# Lipid composition of 10-week-old wild-type mouse ear skin (1 to 236 of 472)

Whole ears of 10-week-old wild-type mice were profiled by untargeted reversed-phase LC-MS/MS lipidomics in negative ion mode. These young adult animals are the controls for Spade mice, which carry an activating Jak1 mutation and have established dermatitis by this age.

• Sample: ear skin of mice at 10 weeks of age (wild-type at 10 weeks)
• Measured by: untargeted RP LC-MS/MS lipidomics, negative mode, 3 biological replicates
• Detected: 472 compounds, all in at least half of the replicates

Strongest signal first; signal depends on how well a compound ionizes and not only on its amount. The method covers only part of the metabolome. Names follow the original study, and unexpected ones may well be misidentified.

• Cer 17:1;O2/26:0
• FA 24:0
• Cer 16:1;O2/26:0
• Cer 17:0;O2/26:0
• Cer 17:1;O2/26:0;O
• Cer 18:1;O2/26:0
• Cer 18:0;O2/26:0
• FA 26:0
• Cer 16:0;O2/26:0
• PI 18:0_20:4
• PC 16:0_18:1
• PC 16:0_18:2
• Cer 17:1;O2/24:0
• FAHFA 18:2/34:1
• Cer 16:1;O2/26:0;O
• Cer 18:1;O2/26:0;O
• SM 18:1;O2/16:0
• PC 16:0_22:6
• FA 25:0
• PC 18:1_18:2
• PE 18:0_20:4
• PE 18:1_18:1
• PE P-16:0/20:4
• PC 16:0_16:0
• Cer 17:0;O2/26:0;O
• CerEOS 67:3
• FAHFA 18:2/32:0
• PE 18:1_18:2
• PC 18:1_18:1
• PS 18:0_18:2
• PC 16:0_16:1
• PE P-16:0/22:5
• PE P-16:0/18:1
• PE P-18:0/18:2
• CerEOS 68:3
• SM 18:1;O2/24:0
• PC 18:0_18:1
• PC 18:0_18:2
• PC 24:0_18:2
• PE 18:0_22:6
• Cer 17:0;O2/24:0
• PC 24:0_18:1
• CerEOS 70:4
• PE 18:1_22:6
• PE P-18:0/20:4
• PC 16:0_20:4
• CerEOS 69:3
• Cer 18:0;O2/26:0;O
• Cer 19:0;O2/23:0;O
• HexCer 18:1;O2/24:0
• CerEOS 71:4
• PC 18:0_22:6
• Cer 17:1;O2/16:0;O
• FA 23:0
• Cer 16:1;O2/24:0
• CerEOS 69:4
• Cer 17:1;O2/28:0
• Cer 17:0;O2/28:0
• PC 18:2_18:2
• PE 18:0_18:2
• FAHFA 18:2/36:1
• PE P-18:0/18:1
• PE 18:0_18:1
• PI 18:1_18:1
• Cer 18:1;O2/24:1
• PC 16:1_16:1
• PE 18:1_20:4
• SM 18:1;O2/24:2
• PS 18:0_20:4
• PI 16:0_18:2
• CerEOS 72:4
• PS 18:0_18:1
• PC 18:0_20:4
• Cer 18:1;O2/16:0;O
• PE 16:0_22:6
• LPC 16:0
• CerEOS 70:3
• PC 22:0_18:1
• LPC 24:0
• FAHFA 18:2/32:1
• PE 16:0_18:1
• Cer 18:1;O2/24:0;O
• FAHFA 18:2/34:0
• SM 14:1;O2/22:0
• Cer 18:0;O2/22:0
• SM 18:1;O2/22:0
• PI 18:1_20:4
• Cer 16:1;O2/25:0;O
• PC 18:1_20:4
• Cer 17:1;O2/24:0;O
• PE P-18:0/22:6
• PI 16:0_20:4
• Cer 18:1;O2/28:0
• PE 16:0_18:2
• FA 28:0
• FAHFA 18:2/30:0
• Cer 18:1;O2/16:0
• PE P-16:0/22:4
• PC 17:0_18:1
• LPC 18:0
• PE 24:0_20:4
• HexCer 17:1;O2/26:0
• PS 18:0_22:5
• Cer 20:0;O2/18:0
• PC 14:0_16:0
• PS 18:0_22:6
• PI 18:0_18:1
• Cer 17:1;O2/28:0;O
• Cer 18:0;O2/18:0
• PE P-16:0/18:2
• PC 16:0_17:1
• SM 14:0;O2/19:1
• HexCer 18:1;O2/24:1
• PS 18:0_20:3
• PC 16:1_18:2
• PI 18:0_16:1
• PE 16:0_20:4
• FAHFA 18:2/34:2
• PE 16:1_18:1
• FA 22:0
• PG 16:0_18:1
• SM 20:0;O2/18:1
• PE 18:1_20:1
• Cer 16:1;O2/16:0;O
• PI 18:0_22:6
• FA 20:1
• PE 18:2_18:2
• PC 20:1_18:2
• FA 36:1
• Cer 17:0;O3/24:0
• SM 20:0;O2/21:1
• FA 27:0
• PS 22:0_18:1
• PC 18:1_22:6
• FAHFA 18:2/26:0
• CerEOS 66:3
• FA 32:0
• FA 30:0
• PC 17:1_18:1
• PE P-16:0/16:1
• FA 38:1
• HexCer 18:1;O2/26:0
• PC 16:0_18:0
• PC 23:0_18:1
• PC 15:0_18:2
• PS 18:0_22:4
• PC 18:2_20:4
• PC P-18:0/16:0
• Cer 17:0;O2/16:0;O
• Cer 18:1;O2/32:0;O
• FA 34:1
• Cer 17:1;O2/34:0;O
• HexCer 18:1;O2/22:0
• FA 22:6
• PE 16:1_18:2
• FAHFA 18:2/36:2
• SM 21:2;O2/20:0
• PC 22:0_18:2
• Cer 18:2;O2/26:0
• PE 18:0_22:4
• Cer 18:1;O2/18:0
• PC 18:2_20:2
• FAHFA 18:2/31:0
• FA 24:1
• Cer 18:0;O2/16:0;O
• Cer 16:1;O2/24:0;O
• PI 18:1_18:2
• CerEOS 73:4
• PC 15:0_16:0
• PS 24:0_18:1
• Cer 18:1;O2/34:1;O
• FA 32:1
• PS 18:1_18:2
• PS 24:0_18:2
• Cer 18:0;O2/28:0
• FAHFA 18:2/35:1
• PE 17:1_18:1
• FAHFA 18:2/33:1
• PC 20:0_18:2
• PC 26:0_18:1
• SM 14:2;O2/20:0
• PC P-16:0/20:4
• Cer 18:1;O2/28:0;O
• CerEOS 65:3
• Cer 18:1;O2/24:2
• SM 14:1;O2/29:0
• Cer 17:1;O2/32:0;O
• PS 16:0_18:2
• LPC 22:0
• PI 16:1_16:1
• PC 25:0_18:2
• PC 17:1_18:2
• PC 20:0_18:1
• Cer 18:0;O3/16:0
• SM 16:1;O2/16:0
• PC 18:0_20:3
• CerEOS 71:3
• PE 24:0_18:1
• PE P-18:0/18:0
• HexCer 18:1;O2/23:0
• SM 14:1;O2/30:0
• PI 18:0_22:5
• PG 16:0_20:2
• PI 16:0_16:1
• FAHFA 18:2/33:0
• SM 20:2;O2/20:0
• Cer 18:1;O2/36:1;O
• PE 16:1_16:1
• CerEOS 74:4
• Cer 17:1;O2/36:1;O
• SM 17:1;O2/22:0
• Cer 18:0;O3/16:0;O
• Cer 18:1;O2/34:0;O
• PE P-17:0/20:4
• FA 26:1
• Cer 18:0;O3/26:0;O
• PI 17:0_18:2
• PE 17:0_18:1
• PI 18:0_20:3
• PE P-18:0/22:4
• PC 14:0_16:1
• PC 16:0_20:5
• PS 16:0_18:1
• LPE 18:0
• SM 14:0;O2/20:0
• PG 18:1_22:6
• Cer 17:1;O2/30:0
• Cer 17:1;O2/16:0
• FAHFA 18:2/38:1
• PE P-18:0/20:1
• PI 17:0_20:4
• HexCer 18:1;O2/24:2
• PE 16:1_20:4
• Cer 17:0;O2/30:0
• PG 18:1_18:2
• PI 16:0_16:2

Ceramides with C26:0 chains lead, alongside free C24:0 and C26:0 fatty acids, and acylceramides are also present. The most abundant membrane phospholipids are PI 18:0_20:4, PC 16:0_18:1 and PC 16:0_18:2.